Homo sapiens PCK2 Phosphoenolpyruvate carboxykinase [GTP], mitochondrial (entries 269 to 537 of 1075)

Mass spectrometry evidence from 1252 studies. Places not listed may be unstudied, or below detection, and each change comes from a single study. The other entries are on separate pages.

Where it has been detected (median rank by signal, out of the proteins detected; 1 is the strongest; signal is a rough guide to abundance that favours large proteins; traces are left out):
- PEO1 cells	rank 1200 of 6300 (1 study)
- prostate cancer organoids	rank 1200 of 7100 (1 study)
- GP2d cells	rank 1200 of 6200 (1 study)
- B cells	rank 800 of 2900 (3 studies, 720 to 1200)
- HFF-1 cells (Homo sapiens with Human betaherpesvirus 5)	rank 1100 of 5100 (1 study)
- pluripotent stem cells	rank 1100 of 5600 (1 study)
- iPSC-derived cardiomyocytes	rank 1200 of 6100 (6 studies, 730 to 2000)
- Tig120 fibroblasts	rank 880 of 3500 (1 study)
- OV81.2 cells	rank 1300 of 7200 (1 study)
- SK-HEP-1 cells	rank 910 of 3600 (1 study)
- A431 cells	rank 1200 of 6200 (4 studies, 300 to 1800)
- mobilized peripheral blood CD34+ cells	rank 1400 of 8300 (1 study)
- SW480 cells	rank 1300 of 6900 (7 studies, 600 to 1800)
- A1847 cells	rank 1000 of 4400 (1 study)
- iPSC-derived myoblasts	rank 1200 of 5700 (1 study)
- DKFZ-BT66 cells	rank 1200 of 5700 (1 study)
- HEL cells	rank 1100 of 5500 (1 study)
- Burkitt lymphoma tumor	rank 1100 of 4900 (1 study)
- NIH:OVCAR-3 cells	rank 1100 of 4900 (1 study)
- 1BR3-hTERT cells	rank 1300 of 7400 (1 study)
- MOLM-13 cells	rank 1100 of 4800 (4 studies, 720 to 1400)
- JJN-3 cells	rank 1400 of 8400 (1 study)
- MEG-01 cells	rank 1300 of 7300 (2 studies, 1300 to 1400)
- skeletal muscle myotubes	rank 910 of 3400 (2 studies, 410 to 1400)
- monocyte-derived mature dendritic cells (Homo sapiens with Human alphaherpesvirus 1)	rank 970 of 3900 (1 study)
- NUGC cells	rank 740 of 2200 (1 study)
- KM12SM cells	rank 1300 of 6700 (1 study)
- HCCLM3 cells	rank 1200 of 5800 (1 study)
- cytotrophoblast progenitor cells	rank 840 of 2900 (1 study)
- CD4+ T cells	rank 1100 of 5200 (4 studies, 640 to 1200)
- KGN cells	rank 1000 of 4200 (2 studies, 570 to 1500)
- 2-cell embryo	rank 1200 of 6100 (1 study)
- U937 cells	rank 1200 of 5400 (6 studies, 390 to 2300)
- 293T cells (Homo sapiens with Severe acute respiratory syndrome coronavirus 2)	rank 1400 of 7600 (1 study)
- pericytes	rank 1300 of 6500 (1 study)
- 293T cells	rank 1200 of 5400 (2 studies, 970 to 1400)
- OVSAHO cells	rank 1100 of 5000 (1 study)
- monocyte-derived mature dendritic cells (Homo sapiens with Human alphaherpesvirus 2)	rank 1000 of 3900 (1 study)
- SNU-C5 cells	rank 1400 of 8000 (1 study)
- NCI-H2030 cells	rank 1200 of 5600 (2 studies, 460 to 1900)
- CD8+ T cells	rank 850 of 2800 (2 studies, 500 to 1200)
- N/TERT keratinocytes	rank 1100 of 4700 (1 study)
- Panc-1 cells	rank 1200 of 5900 (5 studies, 400 to 2800)
- T47D cells	rank 1100 of 4300 (8 studies, middle half 690 to 1400)
- breast cell lines	rank 790 of 2300 (1 study)
- lentoid bodies	rank 1500 of 8700 (1 study)
- CuFi-5 cells	rank 990 of 3700 (1 study)
- OVCAR-8 cells	rank 1100 of 4100 (2 studies, 1000 to 1100)
- paraganglioma	rank 960 of 3500 (1 study)
- THP-1 cells	rank 1100 of 4800 (17 studies, middle half 780 to 1700)
- KM12L4a cells	rank 1200 of 5600 (1 study)
- HMy2.C1R cells	rank 1400 of 7700 (1 study)
- AGS cells	rank 1200 of 5300 (3 studies, 800 to 1300)
- Calu-3 cells	rank 1400 of 7400 (2 studies)
- keratinocytes	rank 1000 of 4000 (5 studies, 960 to 1200)
- MD55A3 cells	rank 1400 of 7700 (1 study)
- neural progenitor cells	rank 1400 of 7300 (3 studies, 450 to 3400)
- SeAx cells	rank 970 of 3500 (1 study)
- urothelial tumor cells	rank 1000 of 3700 (1 study)
- pancreatic stroma	rank 740 of 2000 (1 study)
- peripheral blood mononuclear cells	rank 1300 of 6100 (4 studies, 240 to 2100)
- germinal vesicle oocytes	rank 1300 of 6000 (1 study)
- blastocyst	rank 1300 of 5800 (1 study)
- SK-N-BE(2) cells (Homo sapiens with Human alphaherpesvirus 3)	rank 1200 of 5600 (1 study)
- OVCAR-3 cells	rank 1400 of 7300 (3 studies, 950 to 1700)
- hTERT-BJ-5ta fibroblasts	rank 810 of 2300 (1 study)
- GAMG cells	rank 1400 of 6600 (1 study)
- K562 cells	rank 1300 of 5900 (24 studies, middle half 890 to 1400)
- tonsil	rank 1200 of 5000 (1 study)
- retinal pigment epithelium	rank 1400 of 7100 (1 study)
- SW1710 cells	rank 860 of 2500 (1 study)
- KYSE-270 cells	rank 1600 of 8300 (1 study)
- adrenal gland	rank 1400 of 6900 (2 studies, 1000 to 1800)
- visceral adipose tissue	rank 820 of 2300 (3 studies, 440 to 1400)
- U2OS cells	rank 1200 of 5200 (18 studies, middle half 880 to 1900)
- SK-MEL-28 cells	rank 1400 of 7000 (2 studies, 1300 to 1600)
- embryoid bodies	rank 1500 of 7200 (1 study)
- Calu-3 cells (Homo sapiens with Severe acute respiratory syndrome coronavirus 2)	rank 1500 of 7400 (4 studies, 1300 to 1600)
- esophagus	rank 1200 of 4600 (4 studies, 470 to 2000)
- H9 embryonic stem cells	rank 1200 of 4600 (1 study)
- KCNR cells	rank 1600 of 8700 (1 study)
- epidermal keratinocytes	rank 1000 of 3400 (2 studies, 640 to 1400)
- myotubes	rank 880 of 2500 (3 studies, 510 to 2900)
- peripheral blood leukemia cells	rank 1300 of 5600 (3 studies, 1200 to 1400)
- induced regulatory T cells	rank 1000 of 3500 (1 study)
- RKO cells	rank 1400 of 5900 (7 studies, 1000 to 2300)
- MKN45 cells	rank 870 of 2400 (1 study)
- activated CD4+ T cells	rank 1000 of 3400 (1 study)
- GSC456 glioblastoma stem cells	rank 1500 of 7000 (1 study)
- THP-1 cells (Homo sapiens with Semliki Forest virus)	rank 1200 of 4900 (1 study)
- placenta barrier model	rank 1500 of 7000 (1 study)
- SIG-M5 cells	rank 1400 of 5800 (1 study)
- THP-1 cells (Homo sapiens with Mycobacterium marinum)	rank 980 of 3100 (1 study)
- KM12 cells	rank 1300 of 5500 (2 studies, 840 to 1800)
- bone marrow mesenchymal progenitor cells	rank 1100 of 3500 (1 study)
- JeKo-1 cells	rank 1300 of 5500 (1 study)
- MEL202 R625G-DEG cells	rank 1600 of 7900 (1 study)
- leukemic stem/progenitor cells	rank 1600 of 7800 (1 study)
- dental pulp stem cells	rank 1200 of 4400 (1 study)
- iris	rank 960 of 2800 (1 study)
- glioma stem cells	rank 1700 of 8500 (2 studies, 310 to 3100)
- T cells	rank 1200 of 4000 (5 studies, 440 to 2100)
- circulating osteoprogenitor cells	rank 990 of 2900 (1 study)
- bile	rank 830 of 2000 (2 studies, 630 to 1000)
- tumor pericytes	rank 1400 of 5600 (1 study)
- gingival epithelial cells	rank 620 of 1100 (1 study)
- carotid artery	rank 860 of 2200 (1 study)
- memory T cells	rank 1400 of 5500 (1 study)
- oral squamous cell carcinoma	rank 1300 of 4600 (1 study)
- skin organoid epidermis	rank 1600 of 7100 (1 study)
- osteosarcoma cells	rank 1600 of 7100 (1 study)
- SK-N-BE(2)-C cells	rank 1300 of 4700 (1 study)
- OE33 cells	rank 1300 of 4600 (2 studies)
- HT-29 cells	rank 1600 of 7100 (6 studies, 700 to 2100)
- T24 cells	rank 1400 of 5700 (3 studies, 1400 to 1600)
- iPSC-derived podocytes	rank 1100 of 3400 (1 study)
- monocytes	rank 1000 of 2900 (4 studies, 560 to 1400)
- iPSC-derived astrocytes	rank 1600 of 6900 (3 studies, 1400 to 3000)
- SW480 and SW620 cells	rank 1200 of 3700 (1 study)
- HUVEC-CS cells	rank 1500 of 5900 (1 study)
- MRC-5 cells	rank 1500 of 5900 (1 study)
- DU145 cells	rank 1500 of 6200 (2 studies, 1400 to 1600)
- Huh1 cells	rank 1500 of 5900 (2 studies, 1400 to 1500)
- DAOY cells	rank 1600 of 7000 (1 study)
- intermediate monocytes	rank 1300 of 4100 (1 study)
- U-87 MG cells	rank 1400 of 5200 (4 studies, 640 to 2200)
- regulatory T cells	rank 1100 of 3100 (1 study)
- SW48 cells	rank 1100 of 3400 (1 study)
- cultured breast cell line	rank 1600 of 6900 (1 study)
- MCF10A cells	rank 1500 of 6000 (8 studies, middle half 1100 to 1800)
- iPSC-derived midbrain progenitor cells	rank 1600 of 6700 (1 study)
- 1321N1 cells	rank 2100 of 11000 (1 study)
- temporal artery	rank 1300 of 4200 (1 study)
- WM-266-4 cells	rank 980 of 2500 (1 study)
- LP-1 cells	rank 1800 of 8100 (1 study)
- THP-1 macrophages	rank 1400 of 5200 (8 studies, middle half 1200 to 1700)
- A549 cells	rank 1600 of 6300 (26 studies, middle half 1300 to 1800)
- HUVEC	rank 1600 of 6500 (5 studies, 1100 to 3200)
- neuroblastoma cells	rank 1200 of 3800 (1 study)
- Ewing sarcoma xenograft tumors (Homo sapiens with Mus musculus)	rank 1500 of 5600 (1 study)
- metastatic tumor	rank 920 of 2100 (1 study)
- CD34+ hematopoietic stem/progenitor cells	rank 1700 of 7000 (1 study)
- OCI-AML3 cells	rank 1300 of 4300 (3 studies, 400 to 1500)
- OPM-2 cells	rank 1800 of 8100 (1 study)
- THP-1 macrophages (Homo sapiens with Vaccinia virus)	rank 1700 of 7200 (1 study)
- pericytes (Homo sapiens with Severe acute respiratory syndrome coronavirus 2)	rank 1600 of 6500 (1 study)
- NCI-H1568 cells	rank 1700 of 7200 (1 study)
- MRC-5 cells (Homo sapiens with Simian adenovirus Y25 with Severe acute respiratory syndrome coronavirus 2)	rank 1600 of 5900 (1 study)
- lung	rank 1200 of 3400 (9 studies, middle half 960 to 1200)
- cultured adipocytes	rank 1600 of 6000 (1 study)
- bone marrow reticulocytes	rank 850 of 1700 (1 study)
- testis	rank 910 of 2000 (1 study)
- RERF-LC-KJ cells	rank 1200 of 3300 (1 study)
- lung alveoli	rank 840 of 1700 (1 study)
- MV4-11 cells	rank 1600 of 6300 (6 studies, 1300 to 3800)
- T-ALL cells	rank 1400 of 4800 (2 studies, 1400 to 1500)
- gastric tumor tissue immune cells	rank 830 of 1600 (1 study)
- SK-MEL-239 cells	rank 1400 of 4700 (1 study)
- pericytes (Homo sapiens with Human immunodeficiency virus 1 with Severe acute respiratory syndrome coronavirus 2)	rank 1700 of 6500 (1 study)
- midbrain organoids	rank 1600 of 6300 (1 study)
- bile duct	rank 1400 of 4600 (1 study)
- foreskin fibroblasts	rank 1100 of 3000 (3 studies, 880 to 2000)
- peripheral blood AML blasts	rank 1500 of 5500 (1 study)
- SH-SY5Y cells	rank 1800 of 7500 (13 studies, middle half 1600 to 2200)
- melanoma	rank 1800 of 7300 (3 studies, 1500 to 4700)
- dermis	rank 1000 of 2500 (2 studies, 620 to 1500)
- aortic smooth muscle cells	rank 1500 of 5300 (1 study)
- CD34+ bone marrow cells	rank 1400 of 4100 (1 study)
- 143B cells	rank 1400 of 4500 (1 study)
- peripheral blood leukocytes	rank 1400 of 4100 (1 study)
- ovarian tumor	rank 1800 of 7300 (3 studies, 1100 to 1800)
- OKF6/TERT1 cells	rank 1400 of 4100 (1 study)
- glioblastoma stem cells	rank 1100 of 2500 (1 study)
- subcutaneous adipose tissue	rank 1200 of 3100 (4 studies, 730 to 1600)
- SNU-387 cells	rank 1700 of 6300 (2 studies)
- A549 cells (Homo sapiens with Human adenovirus C serotype 5)	rank 1600 of 5600 (1 study)
- BT40 cells	rank 1500 of 4600 (1 study)
- iPSC-derived astrocytes (Homo sapiens with JC polyomavirus)	rank 1900 of 7600 (1 study)
- Ishikawa cells	rank 1600 of 5400 (2 studies, 1200 to 2000)
- MAST109 cells	rank 2000 of 8700 (1 study)
- alveolar type 2 epithelial cells	rank 1100 of 2600 (1 study)
- cholangiocytes	rank 1900 of 7500 (1 study)
- HFF-1 cells	rank 1500 of 4700 (4 studies, 850 to 1700)
- thyroid	rank 970 of 1900 (3 studies, 340 to 1100)
- SUM159PT cells	rank 1600 of 5600 (5 studies, 720 to 2200)
- occipital artery	rank 1400 of 4200 (1 study)
- HCT116 cells	rank 1700 of 5700 (28 studies, middle half 1100 to 2100)
- glioblastoma cells	rank 1600 of 5000 (6 studies, 1100 to 2400)
- A549 cells (Homo sapiens with Influenza A virus)	rank 1900 of 7100 (4 studies, 1300 to 2800)
- epidermis	rank 1000 of 2100 (2 studies, 850 to 1200)
- ovarian carcinoma	rank 1500 of 4400 (1 study)
- SKM-1 cells	rank 1700 of 6000 (1 study)
- K029A cells	rank 1800 of 6600 (1 study)
- myoblasts	rank 1200 of 2700 (2 studies, 890 to 1400)
- HPNE cells	rank 1600 of 4900 (1 study)
- AC16 cells	rank 1800 of 6500 (2 studies, 1400 to 2200)
- stem cell-derived cardiomyocyte aggregates	rank 1400 of 4000 (1 study)
- KG-1a cells	rank 1800 of 6000 (1 study)
- Mono-Mac-6 cells	rank 1800 of 6000 (1 study)
- HGEK-16 gingival keratinocytes (Homo sapiens with Aggregatibacter aphrophilus with Aggregatibacter actinomycetemcomitans)	rank 1300 of 3300 (1 study)
- UM-UC-3 cells	rank 1300 of 3100 (1 study)
- MM6 cells	rank 1800 of 5900 (1 study)
- HGEK-16 gingival keratinocytes	rank 1300 of 3100 (1 study)
- NCM460 cells	rank 850 of 1300 (1 study)
- hematopoietic stem cells	rank 1400 of 3500 (1 study)
- H1299 cells	rank 2000 of 7300 (3 studies, 560 to 3000)
- SK-BR-3 cells	rank 1800 of 5600 (3 studies, 810 to 3100)
- MKN cells	rank 1100 of 2200 (1 study)
- LGG275 astrocytoma cells	rank 1700 of 5300 (1 study)
- kidney organoids	rank 1500 of 3800 (2 studies, 940 to 2000)
- ABC-1 cells	rank 1400 of 3300 (1 study)
- EA.hy926 cells	rank 2100 of 7900 (2 studies)
- PC-3 cells	rank 1900 of 6400 (9 studies, middle half 1700 to 2900)
- Ewing sarcoma cells	rank 2000 of 7300 (1 study)
- HEL92.1.7 cells	rank 1800 of 5800 (1 study)
- MDA-MB-231 cells	rank 1700 of 5000 (26 studies, middle half 840 to 2200)
- myoblasts (Homo sapiens with Zika virus)	rank 1400 of 3300 (1 study)
- Merkel cell carcinoma xenograft tumor (Homo sapiens with Mus musculus)	rank 2500 of 11000 (1 study)
- CHLA-266 cells	rank 1300 of 2700 (1 study)
- PNT1A cells	rank 1800 of 5300 (1 study)
- Hs 766T cells	rank 1300 of 2700 (1 study)
- KURAMOCHI cells	rank 1700 of 5100 (1 study)
- nasal epithelium ALI culture (Homo sapiens with Severe acute respiratory syndrome coronavirus 2)	rank 1600 of 4300 (1 study)
- patient-derived glioblastoma cells	rank 1500 of 4100 (1 study)
- OCI-AML5 cells	rank 1900 of 5900 (1 study)
- C-28/I2 cells	rank 1500 of 3800 (1 study)
- dermal lymphatic endothelial cells	rank 1700 of 4600 (1 study)
- stem cell-derived islets	rank 1700 of 4700 (1 study)
- BeWo b30 cells	rank 1600 of 4000 (1 study)
- urinary bladder	rank 1400 of 3100 (2 studies, 510 to 2200)
- bronchial epithelial cells	rank 1700 of 4600 (2 studies, 1600 to 1700)
- bronchial epithelial cells (Homo sapiens with Severe acute respiratory syndrome-related coronavirus)	rank 1800 of 5400 (1 study)
- LX-2 cells	rank 2100 of 7300 (2 studies, 1900 to 2300)
- HT-1080 cells	rank 2000 of 6600 (4 studies, 540 to 3200)
- iPSC-derived cardiomyocyte differentiation culture	rank 1600 of 4400 (1 study)
- UMRC-2 cells	rank 1200 of 2400 (1 study)
- nasal epithelium ALI culture	rank 1600 of 4300 (1 study)
- podocytes	rank 1300 of 2700 (2 studies)
- naive T cells	rank 1800 of 5400 (1 study)
- HEK293A cells	rank 1700 of 4400 (1 study)
- platelets	rank 1500 of 3500 (4 studies, 1300 to 1700)
- HGEK-16 gingival keratinocytes (Homo sapiens with Aggregatibacter actinomycetemcomitans)	rank 1400 of 3300 (1 study)
- Purkinje cells	rank 1500 of 3400 (1 study)
- mammary epithelial and breast cancer cell lines	rank 1600 of 4300 (1 study)
- bronchial epithelial cells (Homo sapiens with Severe acute respiratory syndrome coronavirus 2)	rank 1800 of 5400 (1 study)
- 786-O cells	rank 1000 of 1600 (1 study)
- epithelium overlying fibroblastic foci	rank 1300 of 2500 (1 study)
- adipose-derived stem cells	rank 1400 of 3100 (1 study)
- NB4 cells	rank 1800 of 4900 (2 studies, 1300 to 2300)
- head and neck squamous cell carcinoma tumor	rank 2400 of 9200 (1 study)
- osteoblasts	rank 2200 of 7100 (1 study)
- BJ fibroblasts	rank 1300 of 2500 (1 study)
- QH cells	rank 1500 of 3500 (1 study)
- HaCaT cells (Homo sapiens with Human alphaherpesvirus 1)	rank 2000 of 5800 (1 study)
- HEK293T cells	rank 1900 of 5400 (40 studies, middle half 920 to 2800)
- HGEK-16 gingival keratinocytes (Homo sapiens with Aggregatibacter aphrophilus)	rank 1500 of 3300 (1 study)
- skin	rank 1600 of 3600 (8 studies, middle half 1100 to 1900)
- blood platelets	rank 1600 of 3700 (2 studies, 1100 to 2100)
- thoracic aorta	rank 2200 of 6800 (1 study)
- pancreatic cancer cell lines	rank 1600 of 3500 (1 study)
- trophectoderm stem cells	rank 1400 of 3000 (1 study)
- oral squamous cell carcinoma tissue	rank 1100 of 1700 (1 study)
- gingival fibroblasts (Homo sapiens with Human alphaherpesvirus 1)	rank 1900 of 5200 (1 study)
- OECM-1 cells	rank 2200 of 6700 (1 study)
- NT2 cells	rank 2100 of 6100 (2 studies, 1100 to 3000)
- Huh7 xenograft tumor (Homo sapiens with Mus musculus)	rank 1800 of 4400 (1 study)
- pelvis	rank 2000 of 5400 (1 study)
- intrahepatic cholangiocarcinoma cell lines	rank 1400 of 2700 (1 study)
- SUIT-2 cells	rank 1300 of 2500 (1 study)